**NP_001131100.1, growth factor receptor-bound protein 2 in Sus scrofa**

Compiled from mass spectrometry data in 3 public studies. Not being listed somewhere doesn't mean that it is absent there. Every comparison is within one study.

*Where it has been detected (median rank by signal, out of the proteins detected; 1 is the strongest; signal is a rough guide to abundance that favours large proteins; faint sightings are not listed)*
- heart	no. 800 of 1700 (1 study)
- skeletal muscle	no. 820 of 1800 (2 studies, 670 to 970)
- skeletal muscle (upper arm)	no. 950 of 1600 (1 study)
- skeletal muscle (thigh)	no. 1000 of 1700 (1 study)
- muscle satellite cells	no. 1700 of 2700 (1 study)